# ppc (Phosphoenolpyruvate carboxylase) in Escherichia coli

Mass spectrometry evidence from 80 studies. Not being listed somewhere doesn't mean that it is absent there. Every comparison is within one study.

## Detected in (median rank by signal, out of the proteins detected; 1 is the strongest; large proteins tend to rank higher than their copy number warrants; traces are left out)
* cultured cells (Escherichia coli with Piromyces finnis): no. 100 of 1600 (1 study)
* cultured cells (Escherichia coli with Eggerthella lenta): no. 170 of 1300 (1 study)
* cultured cells (Escherichia coli with Escherichia virus T7): no. 260 of 2700 (1 study)
* cultured cells: no. 210 of 1600 (67 studies, middle half 80 to 400)
* biofilm: no. 250 of 2100 (2 studies, 140 to 360)
* adhered cells: no. 260 of 1000 (1 study)
* cultured cells (Escherichia coli with Escherichia phage hildybeyeler): no. 640 of 2400 (1 study)
* SNU-C5 cells (Homo sapiens with Escherichia coli): no. 4500 of 9100 (1 study)

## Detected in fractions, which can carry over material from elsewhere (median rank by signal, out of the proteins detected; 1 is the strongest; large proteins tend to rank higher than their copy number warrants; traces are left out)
* cultured cells, protein aggregates: no. 1 of 2400 (1 study)
* culture medium (Escherichia phage lambda with Escherichia coli): no. 42 of 1500 (1 study)
* cultured cells, OOPS interphase: no. 60 of 1100 (1 study)
* cultured cells, soluble fraction: no. 95 of 2100 (1 study)
* cultured cells, soluble high molecular weight fraction: no. 130 of 1800 (1 study)
* cultured cells, insoluble fraction: no. 100 of 1100 (1 study)
* cultured cells, inclusion bodies: no. 210 of 1100 (1 study)
* cultured cells, membrane vesicles, gradient fraction 10: no. 220 of 1100 (1 study)
* cultured cells, membrane vesicles: no. 260 of 1500 (1 study)
* cultured cells, Tris-soluble fraction: no. 200 of 830 (1 study)
* cultured cells, membrane vesicles, gradient fraction 2: no. 190 of 760 (1 study)
* cultured cells, membrane vesicles, gradient fraction 8: no. 340 of 2000 (1 study)
* cultured cells, membrane vesicles, gradient fraction 7: no. 410 of 2000 (1 study)
* cultured cells, membrane vesicles, gradient fraction 11: no. 400 of 1900 (1 study)
* cultured cells, membranes: no. 440 of 2000 (1 study)
* cultured cells, membrane vesicles, gradient fraction 6: no. 500 of 2000 (1 study)
* cultured cells, membrane vesicles, gradient fraction 3: no. 460 of 1600 (1 study)
* cultured cells, membrane vesicles, gradient fraction 5: no. 560 of 2000 (1 study)
* cultured cells, membrane vesicles, gradient fraction 4: no. 580 of 2000 (1 study)

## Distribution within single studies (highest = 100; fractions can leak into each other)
* fractions of cultured cells: Tris-soluble fraction 100, Tris/Triton X-100-soluble fraction 3

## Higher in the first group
* OOPS interphase (protein-RNA adducts) from UV-cross-linked Escherichia coli cells | RNase digestion vs no RNase | 1.7-fold (n=4)
* Escherichia coli K-12 MG1655 cells grown in Gutnick minimal medium and nitrogen-starved for 24 h | hfq deletion vs wild type | 1.7-fold (n=3)
* Escherichia coli BLR(DE3) cells grown in Luria Bertani broth | stationary phase (22 h) vs exponential phase (3 h) | 2.2-fold (n=5)
* human SNU-C5 colorectal cancer cells | EPEC-0 infection (2 h) vs uninfected | 3.4-fold (n=2)
* human SNU-C5 colorectal cancer cells | EPEC-1 infection (2 h) vs uninfected | 15-fold (n=2)
* human SNU-C5 colorectal cancer cells | EPEC-2 infection (2 h) vs uninfected | 13-fold (n=2)
* human SNU-C5 colorectal cancer cells | EPEC-1 TirAA infection (2 h) vs uninfected | 19-fold (n=2)

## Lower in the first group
* Escherichia coli MG1655 cells grown in LB | dnaKJ deletion vs wild type | 1.6-fold (n=2)
* Escherichia coli clinical strain MS14384 cells | human serum vs RPMI medium, 2 h | 1.6-fold (n=6)
* Escherichia coli K-12 MG1655 cells grown in MOPS glucose minimal medium | fur deletion vs wild type, anaerobic growth | 2-fold (n=3)
* Escherichia coli K-12 MG1655 cells grown in MOPS glucose minimal medium | fur deletion vs wild type, aerobic growth | 1.7-fold (n=3)
* Escherichia coli K-12 cells growing in LB | 90 min outgrowth vs stationary phase (0 min) | 1.8-fold (n=2)
* extraintestinal pathogenic Escherichia coli strain UTI89 grown in LB to mid-log phase | miaA deletion vs wild type | 1.7-fold (n=3)
* Escherichia coli ATCC 25922 grown to early stationary phase in Mueller-Hinton broth | nitroxoline-resistant mutant M7 vs wild type | 1.5-fold (n=4)
* Escherichia coli ATCC 25922 grown to early stationary phase in Mueller-Hinton broth | nitroxoline-resistant mutant M10 vs wild type | 2.2-fold (n=4)
* engineered formatotrophic Escherichia coli K4 strains | evolved K4Me2 vs K4e parental strain | 1.5-fold (n=3)
* Escherichia coli BW25113 cells grown in M9 minimal medium | glucose plus casamino acids vs glucose only, wild type | 2.5-fold (n=3)
* Escherichia coli BW25113 cells grown in M9 minimal medium | glucose plus casamino acids vs glucose only, argR deletion | 1.5-fold (n=3)
* Escherichia coli cells grown in M9 minimal medium | strain LY177 vs strain BW25113, both in glucose | 2.3-fold (n=3)

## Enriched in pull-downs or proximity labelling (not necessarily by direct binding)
* photoaffinity probe streptavidin pull-downs from Escherichia coli K-12 lysate | phosphohistidine analog probe pull-down vs methyl control probe pull-down | 2.8-fold (n=3)

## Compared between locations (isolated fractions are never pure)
* Escherichia coli K-12 MG1655 cells grown in LB to early stationary phase | Tris/Triton X-100-soluble fraction vs Tris-soluble fraction | 19-fold lower (n=3)
* Escherichia coli cultured cells | outer membrane vesicles vs parent whole bacteria | 3.2-fold lower (n=3)